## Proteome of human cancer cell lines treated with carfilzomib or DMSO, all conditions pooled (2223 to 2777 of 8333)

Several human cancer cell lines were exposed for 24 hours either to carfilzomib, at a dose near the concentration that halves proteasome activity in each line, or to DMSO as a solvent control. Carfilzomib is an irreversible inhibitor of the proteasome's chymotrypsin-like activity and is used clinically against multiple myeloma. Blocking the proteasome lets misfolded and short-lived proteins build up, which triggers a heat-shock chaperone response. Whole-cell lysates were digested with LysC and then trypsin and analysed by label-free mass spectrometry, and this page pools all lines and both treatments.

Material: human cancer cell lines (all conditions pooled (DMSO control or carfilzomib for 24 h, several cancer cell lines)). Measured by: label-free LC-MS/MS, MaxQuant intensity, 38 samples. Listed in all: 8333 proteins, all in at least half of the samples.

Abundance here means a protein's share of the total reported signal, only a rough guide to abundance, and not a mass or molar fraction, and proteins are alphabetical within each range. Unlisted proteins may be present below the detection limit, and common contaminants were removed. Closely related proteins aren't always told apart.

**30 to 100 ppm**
AACS; AARSD1; AATF; ABHD12; ABRACL; ABT1; ACAD8; ACY1; ADD1; ADGRE5; ADNP; AGO2; AGPAT5; AGTRAP; AK6; AKAP1; AKAP8; ALDH5A1; ALDH6A1.
ALG10; AMFR; ANAPC1; ANKFY1; ANKHD1; ANO1; APLP2; APP; ARHGAP17; ARHGEF1; ARIH1; ARMC1; ARPC5L; ASL; ASMTL; ATAD3B; ATG7; ATP1B1; ATP2C1.
ATP5PF; ATP6AP1; ATP6V0C; ATP6V1G1; ATP6V1H; ATRX; BAG2; BASP1; BAZ1A; BAZ2A; BCAS2; BCKDHA; BLM; BMI1; BPNT2; BRAT1; BRD2; BST2; BTAF1.
BTN3A2; CAPG; CASP3; CBFB; CCDC6; CCDC88B; CCNT1; CD2BP2; CD38; CD47; CDC123; CDC23; CDC42BPA; CDK5; CDK6; CDK7; CDK9; CDKN2AIP; CELSR1.
CENPF; CFAP20; CGAS; CHAF1B; CHAMP1; CHCHD4; CHD1L; CHMP4B; CHMP5; CHSY3; CHTF18; CIAO1; CIAO2B; CIP2A; CLCC1; CMSS1; CMTR1; CNN3; CNPY3.
COG7; COX15; COX7C; CRABP2; CRAT; CRIP1; CRK; CRYL1; CTBP2; CWC15; CWC22; CWF19L2; DCAF1; DCTN3; DCUN1D5; DDAH1; DDX20; DDX41; DDX49.
DDX51; DDX52; DENR; DFFA; DHODH; DHRS7; DHRS7B; DHX38; DLG1; DNAJB6; DNTTIP2; DOCK7; DPF2; DPYSL3; DUSP12; EARS2; ECE1; ECI2; EED.
EFL1; EGFR; EHHADH; EIF4G3; ELOVL1; ELOVL5; ELP2; ELP3; EMC2; EMC3; ENOPH1; EPB41L1; EPS15L1; ERC1; ERI3; ERMP1; ESF1; EXOC7; EXOSC3.
EXOSC6; EXOSC9; FAH; FAHD1; FAM98B; FANCD2; FASTKD2; FBXO22; FERMT3; FHOD1; FIP1L1; FKBP10; FKBP9; FMR1; FOCAD; FTO; FXR2; GAA; GAK.
GALE; GALK1; GALNT7; GAN; GATAD2A; GBE1; GCLC; GCLM; GGCT; GHDC; GIPC1; GLB1; GMDS; GMFB; GMFG; GNG12; GOLIM4; GOLM2; GOLT1B.
GORASP2; GPX1; GTF2F1; GTPBP1; HACD2; HAGH; HAX1; HEATR3; HEATR5B; HELLS; HELZ2; HERC1; HERC2; HERC4; HGH1; HIBADH; HIP1; HIP1R; HLTF.
HMBS; HMGCS1; HSPA13; HSPA4L; HTRA2; IDH3G; IFITM3; IGF2BP1; IKBIP; ILKAP; INPPL1; INTS13; INTS5; IPO8; IRF4; IST1; ISYNA1; ITGB5; IWS1.
JPT1; KCNAB2; KDM3B; KDSR; KIF1B; KIF2C; KIFBP; KLHL20; KNTC1; KYAT3; LAMP2; LANCL1; LCLAT1; LEO1; LGMN; LIN7C; LNPK; LPCAT2; LRRC40.
LSM14A; LSM6; LSM8; LSR; LUZP1; LYPLAL1; MAD1L1; MAN2B1; MAP2K3; MAPK14; MARCHF5; MARS2; MAVS; MCU; MECP2; MED1; MED14; MED23; MEPCE.
MGAT1; MGST3; MIA2; MICOS10; MON2; MORC2; MPC2; MPI; MRI1; MRPL13; MRPL22; MRPL46; MRPL47; MRPL48; MRPL50; MRPL53; MRPL9; MRPS18A; MRPS25.
MRPS28; MRPS30; MRPS31; MRPS6; MRPS9; MRRF; MSI2; MT-CYB; MTMR1; MTPAP; MX1; MYADM; MYCBP; MYCBP2; MYO5B; MYO9B; NADK2; NAGK; NAPG.
NARS2; NBEAL2; NCAPD3; NCDN; NCKAP1L; NDUFA12; NDUFA7; NDUFA8; NDUFAF7; NDUFB1; NDUFB5; NDUFB9; NDUFC2/NDUFC2-KCTD14; NDUFV3; NECAP2; NEDD8-MDP1; NEK9; NELFA; NELFCD.
NEURL4; NFS1; NHLRC2; NIBAN1; NIF3L1; NIPBL; NOB1; NOM1; NOP10; NOP16; NOSIP; NPC2; NSA2; NT5C2; NT5C3A; NUDT16; NUFIP2; NUP37; OAS3.
ODR4; OGFOD1; ORC3; OTULIN; P4HA1; PABPN1; PAF1; PAIP1; PALS2; PARP4; PAXBP1; PDHX; PDLIM5; PDLIM7; PDXP; PEX19/DCAF8; PFN2; PHF6; PI4K2A.
PIGK; PIGU; PIK3C2A; PIK3C3; PIK3R4; PIN1; PKP2; PLCG1; PLS1; PLXNA1; PMM2; POLRMT; PPAN; PPIE; PPP1CC; PPP1R2/PPP1R2B; PPP4C; PPP4R3A; PREPL.
PSMD9; PSME3IP1; PTBP3; PTDSS1; PTGR1; PTMS; PTPN6; PTRH1; PURA; PXN; PYGL; QNG1; RAB13; RAB20; RABGAP1; RABGGTA; RAC2; RAE1; RAP1GDS1.
RASAL3; RBBP5; RBM22; RBM34; RBM42; RBX1; RCN2; RETREG3; RETSAT; RFC1; RFT1; RIOX2; RMDN1; RNASEH2A; RNF214; ROCK1; RPP30; RRAS; RRP8.
RSF1; RSL24D1; RSU1; RTN1; S100A13; SAFB2; SAMD9; SAP30BP; SAR1B; SBF1; SBNO1; SCAF11; SCAMP1; SCCPDH; SCD; SCO1; SCRN1; SCYL1; SDAD1.
SDC1; SEC24A; SEC24D; SEC62; SEPHS1; SEPTIN6; SF3B5; SFXN3; SH3GL1; SHCBP1; SHMT1; SHPK; SLC12A2; SLC1A4; SLC30A7; SLC37A4; SLC38A1; SLC38A2; SLC4A1AP.
SLC4A7; SMAP; SMC5; SMYD3; SNX12; SNX9; SOD2; SPATS2L; SPEN; SPG21; SPTBN2; SPTLC2; SRP19; ST14; STK38L; STRN3; STUB1; STX4; SUZ12.
SYAP1; SYNJ2BP-COX16; SYVN1; TACO1; TATDN1; TBC1D15; TBC1D9B; TERF2IP; TEX264; TFB2M; TFIP11; TGFB1; THEM6; THOC6; THOC7; THUMPD1; THYN1; TK1; TMED1.
TMEM165; TMEM30A; TOMM6; TOPBP1; TRAM2; TRAPPC3; TRIM47; TRMT5; TRMT61A; TRNT1; TTC1; TUBA8; TUBG1/TUBG2; TUBGCP2; TUBGCP3; TXLNG; TXNRD2; UACA; UBA5.
UBE2C; UBE2Q1; UBE2Z; UBE3A; UBE4B; UBFD1; UBL5; UBQLN2; UBR2; UCHL3; UCK2; UFM1; UFSP2; UPF2; URB2; UTP11; VAMP3; VAMP7; VAMP8.
VPS16; VPS45; VPS51; VPS53; WAPL; WASF2; WDR11; WDR33; WDR4; WDR44; WDR48; WDR5; XPO6; XRCC1; YIF1B; YKT6; YLPM1; ZBTB38; ZC3H14.
ZNF326; ZNF598; ZRANB2; ZWILCH.